## Human bone marrow mesenchymal stem cells on TiO2 nanotube-coated versus untreated porous titanium scaffolds

Porous Ti-6Al-4V scaffolds were anodized at 10 V to grow a layer of small-diameter titanium dioxide nanotubes. This treatment makes the surface rougher and more wettable. Human bone marrow mesenchymal stem cells were cultured for 24 hours on these scaffolds or on untreated scaffolds, and the adherent cells were compared by label-free proteomics. Nanoscale surface topography is sensed through integrin-based focal adhesions, which link the extracellular surface to the actin cytoskeleton.

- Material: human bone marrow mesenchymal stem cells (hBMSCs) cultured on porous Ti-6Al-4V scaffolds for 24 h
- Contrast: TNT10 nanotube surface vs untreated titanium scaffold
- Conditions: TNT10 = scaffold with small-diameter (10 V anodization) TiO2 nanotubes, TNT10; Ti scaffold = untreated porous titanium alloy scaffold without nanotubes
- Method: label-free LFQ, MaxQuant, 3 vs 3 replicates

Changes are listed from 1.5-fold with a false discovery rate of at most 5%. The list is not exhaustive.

Of 1533 proteins tested, 16 were higher and 19 lower in “TNT10” than in “Ti scaffold”.

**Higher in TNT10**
- H1-2 Histone H1.2; 4-fold, q=0.02
- PARVA Alpha-parvin; 3.7-fold, q=0.05
- PSMD5 26S proteasome non-ATPase regulatory subunit 5; 3.3-fold, q=0.02
- WASHC2C/WASHC2A WASH complex subunit 2C; 3.1-fold, q=0.02
- TAP1 Antigen peptide transporter 1; 2.9-fold, q=0.05
- HNRNPM Heterogeneous nuclear ribonucleoprotein M; 2.8-fold, q=0.02
- EIF2S3/EIF2S3B Eukaryotic translation initiation factor 2 subunit 3; 2.4-fold, q=0.03
- FUBP1 Far upstream element-binding protein 1; 2.3-fold, q=0.04
- PSMC2 26S proteasome regulatory subunit 7; 2.2-fold, q=0.02
- SQOR Sulfide:quinone oxidoreductase, mitochondrial; 2.1-fold, q=0.02
- BLVRB Flavin reductase (NADPH); 2-fold, q=0.02
- SET/SETSIP Protein SET; 2-fold, q=0.05
- SERPINH1 Serpin H1; 2-fold, q=0.04
- POFUT2 GDP-fucose protein O-fucosyltransferase 2; 1.9-fold, q=0.05
- EEF1G Elongation factor 1-gamma; 1.9-fold, q=0.02
- SAR1A Small COPII coat GTPase SAR1A; 1.7-fold, q=0.04

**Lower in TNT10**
- ACBD3 Golgi resident protein GCP60; 3.4-fold, q=0.02
- NCKAP1 Nck-associated protein 1; 3.2-fold, q=0.03
- NARS1 Asparagine--tRNA ligase, cytoplasmic; 3.1-fold, q=0.02
- ERO1A ERO1-like protein alpha; 2.7-fold, q=0.03
- SNRPA1 U2 small nuclear ribonucleoprotein A'; 2.7-fold, q=0.04
- ANXA6 Annexin A6; 2.5-fold, q=0.04
- GLOD4 Glyoxalase domain-containing protein 4; 2.4-fold, q=0.04
- PHB2 Prohibitin-2; 2.4-fold, q=0.03
- PPIB Peptidyl-prolyl cis-trans isomerase B; 2.1-fold, q=0.02
- DDX5 Probable ATP-dependent RNA helicase DDX5; 2.1-fold, q=0.02
- DRG1 Developmentally-regulated GTP-binding protein 1; 2.1-fold, q=0.03
- USP14 Ubiquitin carboxyl-terminal hydrolase 14; 1.9-fold, q=0.04
- PSAT1 Phosphoserine aminotransferase; 1.8-fold, q=0.02
- FKBP9 Peptidyl-prolyl cis-trans isomerase FKBP9; 1.8-fold, q=0.04
- P4HA2 Prolyl 4-hydroxylase subunit alpha-2; 1.7-fold, q=0.04
- ERLIN2 Erlin-2; 1.7-fold, q=0.04
- ARCN1 Coatomer subunit delta; 1.7-fold, q=0.04
- MAT2A S-adenosylmethionine synthase isoform type-2; 1.7-fold, q=0.04
- H2BC13/H2BC9/H2BC15/… Histone H2B type 1-L; 1.7-fold, q=0.05

Alpha-parvin, part of the ILK–PINCH–parvin complex that couples integrins to actin, is among the proteins higher on the nanotube surface. Several ER enzymes involved in protein folding and collagen processing are lower, including cyclophilin B, ERO1A, FKBP9 and prolyl 4-hydroxylase alpha-2, although the collagen chaperone Serpin H1 is higher. The changes are modest.